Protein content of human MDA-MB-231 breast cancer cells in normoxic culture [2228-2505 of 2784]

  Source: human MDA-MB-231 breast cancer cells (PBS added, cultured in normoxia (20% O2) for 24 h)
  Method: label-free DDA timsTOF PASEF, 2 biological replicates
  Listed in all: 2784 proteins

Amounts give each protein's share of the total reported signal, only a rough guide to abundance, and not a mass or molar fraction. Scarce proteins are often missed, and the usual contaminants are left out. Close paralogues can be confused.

  MRPL40 [Q9NQ50]: 9.8 ppm
  CAMK2D [Q13557]: 9.8 ppm, found in 1 of 2
  MDK [P21741]: 9.8 ppm
  RNF20 [Q5VTR2]: 9.8 ppm
  PHPT1 [Q9NRX4]: 9.8 ppm, found in 1 of 2
  PXN [P49023]: 9.8 ppm
  PRSS23 [O95084]: 9.8 ppm, found in 1 of 2
  HELLS [Q9NRZ9]: 9.7 ppm, found in 1 of 2
  CASP8 [Q14790]: 9.7 ppm, found in 1 of 2
  MGAT1 [P26572]: 9.7 ppm
  CDK5RAP3 [Q96JB5]: 9.6 ppm, found in 1 of 2
  CDC123 [O75794]: 9.6 ppm, found in 1 of 2
  MRPS24 [Q96EL2]: 9.6 ppm, found in 1 of 2
  POLR2E [P19388]: 9.6 ppm, found in 1 of 2
  DHRS1 [Q96LJ7]: 9.6 ppm
  CLASP2 [O75122]: 9.5 ppm, found in 1 of 2
  MTX2 [O75431]: 9.5 ppm, found in 1 of 2
  MPHOSPH10 [O00566]: 9.5 ppm
  GPATCH4 [Q5T3I0]: 9.5 ppm, found in 1 of 2
  SNRPB2 [P08579]: 9.4 ppm
  FOSL1 [P15407]: 9.4 ppm, found in 1 of 2
  BRK1 [Q8WUW1]: 9.4 ppm, found in 1 of 2
  AKAP12 [Q02952]: 9.4 ppm, found in 1 of 2
  PLAA [Q9Y263]: 9.4 ppm
  PDS5A [Q29RF7]: 9.3 ppm
  MRPS34 [P82930]: 9.3 ppm, found in 1 of 2
  EML2 [O95834]: 9.3 ppm, found in 1 of 2
  GCLC [P48506]: 9.3 ppm, found in 1 of 2
  BLVRB [P30043]: 9.2 ppm
  HAT1 [O14929]: 9.2 ppm
  LRPAP1 [P30533]: 9.2 ppm
  PURB [Q96QR8]: 9.2 ppm
  TIMP1 [P01033]: 9.2 ppm
  OSBP [P22059]: 9.2 ppm, found in 1 of 2
  CAPZA2 [P47755]: 9.2 ppm, found in 1 of 2
  SEPTIN10 [Q9P0V9]: 9.1 ppm
  PRTFDC1 [Q9NRG1]: 9.1 ppm
  ACSS3 [Q9H6R3]: 9.1 ppm, found in 1 of 2
  RAB9A [P51151]: 9.1 ppm, found in 1 of 2
  MRPL14 [Q6P1L8]: 9 ppm, found in 1 of 2
  NIBAN1 [Q9BZQ8]: 9 ppm
  SLK [Q9H2G2]: 9 ppm, found in 1 of 2
  TK1 [P04183]: 8.9 ppm
  MTA1/MTA3 [Q13330]: 8.9 ppm
  CEP170 [Q5SW79]: 8.9 ppm
  LSS [P48449]: 8.9 ppm, found in 1 of 2
  APOBEC3B/APOBEC3A [Q9UH17]: 8.8 ppm, found in 1 of 2
  ACOX1 [Q15067]: 8.8 ppm, found in 1 of 2
  CHCHD2/CHCHD2P9 [Q9Y6H1]: 8.8 ppm, found in 1 of 2
  ICAM1 [P05362]: 8.8 ppm
  YLPM1 [P49750]: 8.7 ppm, found in 1 of 2
  MVP [Q14764]: 8.7 ppm
  ERCC3 [P19447]: 8.7 ppm, found in 1 of 2
  LPAR1 [Q92633]: 8.7 ppm, found in 1 of 2
  BCAP29 [Q9UHQ4]: 8.6 ppm, found in 1 of 2
  SMARCE1 [Q969G3]: 8.6 ppm
  RPS6KA3 [P51812]: 8.6 ppm
  COA1 [Q9GZY4]: 8.5 ppm, found in 1 of 2
  FNTA [P49354]: 8.5 ppm
  RANBP2 [P49792]: 8.5 ppm, found in 1 of 2
  STX10 [O60499]: 8.5 ppm, found in 1 of 2
  PHYHD1 [Q5SRE7]: 8.5 ppm, found in 1 of 2
  GBA1 [P04062]: 8.4 ppm, found in 1 of 2
  PDLIM5 [Q96HC4]: 8.4 ppm
  FILIP1L [Q4L180]: 8.4 ppm
  GOLGB1 [Q14789]: 8.4 ppm, found in 1 of 2
  SUPT6H [Q7KZ85]: 8.3 ppm
  UBXN4 [Q92575]: 8.3 ppm, found in 1 of 2
  GNPNAT1 [Q96EK6]: 8.3 ppm
  DEGS1 [O15121]: 8.3 ppm, found in 1 of 2
  RELA [Q04206]: 8.3 ppm
  GTF2F2 [P13984]: 8.3 ppm, found in 1 of 2
  CD46 [P15529]: 8.3 ppm, found in 1 of 2
  DCXR [Q7Z4W1]: 8.3 ppm
  PTPA [Q15257]: 8.3 ppm, found in 1 of 2
  MRPL4 [Q9BYD3]: 8.3 ppm, found in 1 of 2
  PPP1R14B [Q96C90]: 8.2 ppm, found in 1 of 2
  IPO11 [Q9UI26]: 8.2 ppm, found in 1 of 2
  UBE3A [Q05086]: 8.2 ppm
  MVD [P53602]: 8.1 ppm, found in 1 of 2
  TRIP13 [Q15645]: 8.1 ppm, found in 1 of 2
  PRXL2A [Q9BRX8]: 8.1 ppm, found in 1 of 2
  NDUFB7 [P17568]: 8.1 ppm, found in 1 of 2
  SCAMP1 [O15126]: 8 ppm, found in 1 of 2
  ECI1 [P42126]: 8 ppm, found in 1 of 2
  LANCL1 [O43813]: 8 ppm, found in 1 of 2
  ISG15 [P05161]: 8 ppm, found in 1 of 2
  LUC7L3 [O95232]: 7.9 ppm
  IVD [P26440]: 7.9 ppm
  LEO1 [Q8WVC0]: 7.9 ppm
  TET2 [Q6N021]: 7.9 ppm, found in 1 of 2
  CUL3 [Q13618]: 7.8 ppm
  HDGFL2 [Q7Z4V5]: 7.8 ppm, found in 1 of 2
  DDX42 [Q86XP3]: 7.8 ppm, found in 1 of 2
  LARS2 [Q15031]: 7.8 ppm, found in 1 of 2
  VMP1 [Q96GC9]: 7.8 ppm, found in 1 of 2
  DCAF7 [P61962]: 7.8 ppm
  MAP3K20 [Q9NYL2]: 7.7 ppm, found in 1 of 2
  CLINT1 [Q14677]: 7.7 ppm, found in 1 of 2
  NOP14 [P78316]: 7.6 ppm
  PHIP [Q8WWQ0]: 7.6 ppm, found in 1 of 2
  TRABD [Q9H4I3]: 7.6 ppm, found in 1 of 2
  FNDC3B [Q53EP0]: 7.6 ppm, found in 1 of 2
  PREB [Q9HCU5]: 7.6 ppm
  BUD31 [P41223]: 7.6 ppm, found in 1 of 2
  KLC2 [Q9H0B6]: 7.5 ppm
  GLIPR2 [Q9H4G4]: 7.5 ppm, found in 1 of 2
  DIS3L2 [Q8IYB7]: 7.5 ppm, found in 1 of 2
  LRP10 [Q7Z4F1]: 7.5 ppm, found in 1 of 2
  TBCE [Q15813]: 7.5 ppm
  NUP214 [P35658]: 7.5 ppm, found in 1 of 2
  NUDT2 [P50583]: 7.4 ppm
  TIMP3 [P35625]: 7.4 ppm, found in 1 of 2
  MYO6 [Q9UM54]: 7.4 ppm
  ADAM15 [Q13444]: 7.4 ppm, found in 1 of 2
  CHAF1B [Q13112]: 7.4 ppm, found in 1 of 2
  QKI [Q96PU8]: 7.4 ppm, found in 1 of 2
  STAM [Q92783]: 7.4 ppm, found in 1 of 2
  HCFC1 [P51610]: 7.3 ppm
  YKT6 [O15498]: 7.3 ppm, found in 1 of 2
  PELO [Q9BRX2]: 7.3 ppm, found in 1 of 2
  VPS16 [Q9H269]: 7.3 ppm, found in 1 of 2
  UNC45A [Q9H3U1]: 7.3 ppm, found in 1 of 2
  EMC10 [Q5UCC4]: 7.2 ppm, found in 1 of 2
  PACSIN3 [Q9UKS6]: 7.2 ppm, found in 1 of 2
  CPD [O75976]: 7.2 ppm, found in 1 of 2
  SLC25A19 [Q9HC21]: 7.1 ppm, found in 1 of 2
  ARL6IP4 [Q66PJ3]: 7.1 ppm
  MRPL32 [Q9BYC8]: 7.1 ppm, found in 1 of 2
  INF2 [Q27J81]: 7.1 ppm
  EOGT [Q5NDL2]: 7.1 ppm
  WDHD1 [O75717]: 7 ppm
  EIF2B1 [Q14232]: 7 ppm
  SELENOI [Q9C0D9]: 7 ppm, found in 1 of 2
  ETHE1 [O95571]: 7 ppm
  RHOF [Q9HBH0]: 7 ppm, found in 1 of 2
  INCENP [Q9NQS7]: 7 ppm, found in 1 of 2
  ABRAXAS2 [Q15018]: 7 ppm
  SPR [P35270]: 7 ppm, found in 1 of 2
  GORASP2 [Q9H8Y8]: 7 ppm, found in 1 of 2
  RNASET2 [O00584]: 7 ppm, found in 1 of 2
  RTCA [O00442]: 6.9 ppm, found in 1 of 2
  LAMC2 [Q13753]: 6.9 ppm, found in 1 of 2
  TAP1 [Q03518]: 6.9 ppm, found in 1 of 2
  QSOX1 [O00391]: 6.9 ppm, found in 1 of 2
  GIPC1 [O14908]: 6.9 ppm, found in 1 of 2
  PRPSAP2 [O60256]: 6.8 ppm, found in 1 of 2
  PRPF31 [Q8WWY3]: 6.8 ppm, found in 1 of 2
  DHX8 [Q14562]: 6.8 ppm
  PRKCI [P41743]: 6.8 ppm
  SLC5A6 [Q9Y289]: 6.8 ppm, found in 1 of 2
  SLC6A6 [P31641]: 6.8 ppm, found in 1 of 2
  SRSF4 [Q08170]: 6.7 ppm, found in 1 of 2
  SPAG9 [O60271]: 6.7 ppm, found in 1 of 2
  CHTOP [Q9Y3Y2]: 6.7 ppm
  MAP2K2 [P36507]: 6.7 ppm, found in 1 of 2
  PMPCA [Q10713]: 6.7 ppm
  MIA2 [Q96PC5]: 6.7 ppm, found in 1 of 2
  SUPT4H1 [P63272]: 6.6 ppm
  UBE2G1 [P62253]: 6.6 ppm
  SLC20A1 [Q8WUM9]: 6.6 ppm, found in 1 of 2
  APLP2 [Q06481]: 6.6 ppm, found in 1 of 2
  LUZP1 [Q86V48]: 6.5 ppm, found in 1 of 2
  CDC42BPB [Q9Y5S2]: 6.5 ppm
  ERGIC2 [Q96RQ1]: 6.5 ppm, found in 1 of 2
  PRMT3 [O60678]: 6.5 ppm, found in 1 of 2
  SPRYD7 [Q5W111]: 6.5 ppm, found in 1 of 2
  METTL13 [Q8N6R0]: 6.5 ppm, found in 1 of 2
  SIN3A [Q96ST3]: 6.4 ppm, found in 1 of 2
  KAT7 [O95251]: 6.4 ppm, found in 1 of 2
  MAFF [Q9ULX9]: 6.4 ppm
  TNS2/TNS3/TNS1 [Q63HR2]: 6.4 ppm, found in 1 of 2
  DNAH2 [Q9P225]: 6.4 ppm, found in 1 of 2
  DRG2 [P55039]: 6.4 ppm, found in 1 of 2
  PTPN2 [P17706]: 6.3 ppm, found in 1 of 2
  STX5 [Q13190]: 6.3 ppm, found in 1 of 2
  AKAP1 [Q92667]: 6.3 ppm, found in 1 of 2
  MYCBP [Q99417]: 6.3 ppm, found in 1 of 2
  HPF1 [Q9NWY4]: 6.3 ppm, found in 1 of 2
  MPZL1 [O95297]: 6.2 ppm, found in 1 of 2
  IST1 [P53990]: 6.2 ppm, found in 1 of 2
  UBE2K [P61086]: 6.2 ppm, found in 1 of 2
  CORO7 [P57737]: 6.2 ppm, found in 1 of 2
  GMFG [O60234]: 6.2 ppm
  RAI14 [Q9P0K7]: 6.2 ppm
  HARS2 [P49590]: 6.2 ppm, found in 1 of 2
  DOHH [Q9BU89]: 6.2 ppm
  JMJD6 [Q6NYC1]: 6.1 ppm, found in 1 of 2
  TMEM167A [Q8TBQ9]: 6.1 ppm, found in 1 of 2
  NEDD4L [Q96PU5]: 6.1 ppm, found in 1 of 2
  ATP6V0A2 [Q9Y487]: 6.1 ppm, found in 1 of 2
  MINDY3 [Q9H8M7]: 6.1 ppm, found in 1 of 2
  SLC44A2 [Q8IWA5]: 6.1 ppm, found in 1 of 2
  ME1 [P48163]: 6.1 ppm, found in 1 of 2
  AURKB [Q96GD4]: 6 ppm, found in 1 of 2
  AKR1D1 [P51857]: 6 ppm, found in 1 of 2
  AGA [P20933]: 6 ppm, found in 1 of 2
  NUDT4/NUDT4B/NUDT11/… [Q9NZJ9]: 6 ppm
  NDUFAB1 [O14561]: 6 ppm, found in 1 of 2
  RTRAF [Q9Y224]: 6 ppm
  COPS7A [Q9UBW8]: 6 ppm
  METTL5 [Q9NRN9]: 5.9 ppm
  NUP35 [Q8NFH5]: 5.9 ppm, found in 1 of 2
  AP1B1 [Q10567]: 5.9 ppm
  ANAPC7 [Q9UJX3]: 5.9 ppm, found in 1 of 2
  SNX6 [Q9UNH7]: 5.9 ppm, found in 1 of 2
  UTRN [P46939]: 5.9 ppm, found in 1 of 2
  PRKAR1A [P10644]: 5.9 ppm, found in 1 of 2
  ESF1 [Q9H501]: 5.8 ppm, found in 1 of 2
  PHF2/PHF8 [O75151]: 5.8 ppm, found in 1 of 2
  PCID2 [Q5JVF3]: 5.8 ppm
  DBR1 [Q9UK59]: 5.7 ppm, found in 1 of 2
  VTI1B [Q9UEU0]: 5.7 ppm, found in 1 of 2
  CTR9 [Q6PD62]: 5.7 ppm, found in 1 of 2
  GALE [Q14376]: 5.7 ppm, found in 1 of 2
  THADA [Q6YHU6]: 5.6 ppm, found in 1 of 2
  DCUN1D5 [Q9BTE7]: 5.6 ppm, found in 1 of 2
  TMA16 [Q96EY4]: 5.6 ppm, found in 1 of 2
  AP3S1 [Q92572]: 5.6 ppm, found in 1 of 2
  TMED1 [Q13445]: 5.6 ppm, found in 1 of 2
  CDK5 [Q00535]: 5.6 ppm, found in 1 of 2
  PIGU [Q9H490]: 5.6 ppm, found in 1 of 2
  AIP [O00170]: 5.5 ppm, found in 1 of 2
  RRP8 [O43159]: 5.5 ppm, found in 1 of 2
  HMGA2 [P52926]: 5.5 ppm, found in 1 of 2
  ERLEC1 [Q96DZ1]: 5.5 ppm, found in 1 of 2
  MRPS31 [Q92665]: 5.5 ppm, found in 1 of 2
  GMPR [P36959]: 5.5 ppm, found in 1 of 2
  RAB22A [Q9UL26]: 5.5 ppm, found in 1 of 2
  PMVK [Q15126]: 5.4 ppm, found in 1 of 2
  CMAS [Q8NFW8]: 5.4 ppm, found in 1 of 2
  C12orf57 [Q99622]: 5.3 ppm
  METAP1 [P53582]: 5.3 ppm
  ZDHHC5 [Q9C0B5]: 5.3 ppm, found in 1 of 2
  CCAR1 [Q8IX12]: 5.2 ppm, found in 1 of 2
  UBTD1 [Q9HAC8]: 5.2 ppm, found in 1 of 2
  DST [Q03001]: 5.2 ppm, found in 1 of 2
  QNG1 [Q5T6V5]: 5.2 ppm, found in 1 of 2
  TP53BP1 [Q12888]: 5.2 ppm
  MMS19 [Q96T76]: 5.2 ppm, found in 1 of 2
  RBM4/RBM4B [Q9BWF3]: 5.2 ppm, found in 1 of 2
  IDH2 [P48735]: 5.2 ppm, found in 1 of 2
  NUP160 [Q12769]: 5.2 ppm, found in 1 of 2
  DNMBP [Q6XZF7]: 5.2 ppm, found in 1 of 2
  SH3GL1 [Q99961]: 5.2 ppm, found in 1 of 2
  TMEM179B [Q7Z7N9]: 5.2 ppm, found in 1 of 2
  SCAF4/SCAF8 [O95104]: 5.1 ppm, found in 1 of 2
  ACAA1 [P09110]: 5.1 ppm, found in 1 of 2
  ARG1 [P05089]: 5.1 ppm, found in 1 of 2
  LPXN [O60711]: 5.1 ppm, found in 1 of 2
  RPL26L1 [Q9UNX3]: 5.1 ppm, found in 1 of 2
  VPS45 [Q9NRW7]: 5.1 ppm, found in 1 of 2
  CLN6 [Q9NWW5]: 5.1 ppm, found in 1 of 2
  ZNF22 [P17026]: 5.1 ppm, found in 1 of 2
  PUM1 [Q14671]: 5.1 ppm, found in 1 of 2
  PPP6C [O00743]: 5.1 ppm
  AGL [P35573]: 5.1 ppm, found in 1 of 2
  RRP7A [Q9Y3A4]: 5.1 ppm, found in 1 of 2
  AGO2/AGO1/AGO3/… [Q9UKV8]: 5.1 ppm, found in 1 of 2
  PMM2 [O15305]: 5.1 ppm, found in 1 of 2
  PTGR1 [Q14914]: 5 ppm, found in 1 of 2
  ALG3 [Q92685]: 5 ppm, found in 1 of 2
  GPX1 [P07203]: 5 ppm, found in 1 of 2
  PFDN5 [Q99471]: 5 ppm, found in 1 of 2
  BRD4 [O60885]: 5 ppm, found in 1 of 2
  ARMC10 [Q8N2F6]: 4.9 ppm, found in 1 of 2
  GTF2F1 [P35269]: 4.9 ppm, found in 1 of 2
  PEX14 [O75381]: 4.9 ppm, found in 1 of 2
  SVIP [Q8NHG7]: 4.9 ppm, found in 1 of 2
  CNPY3 [Q9BT09]: 4.9 ppm
  CDK9 [P50750]: 4.9 ppm, found in 1 of 2
  RAB3GAP1 [Q15042]: 4.8 ppm, found in 1 of 2
  RLIG1 [Q8N999]: 4.8 ppm, found in 1 of 2
  PAWR [Q96IZ0]: 4.8 ppm, found in 1 of 2
  RRM2 [P31350]: 4.8 ppm, found in 1 of 2
  RPS15 [P62841]: 4.8 ppm, found in 1 of 2
  RIOK2 [Q9BVS4]: 4.8 ppm, found in 1 of 2
  PUS1 [Q9Y606]: 4.8 ppm, found in 1 of 2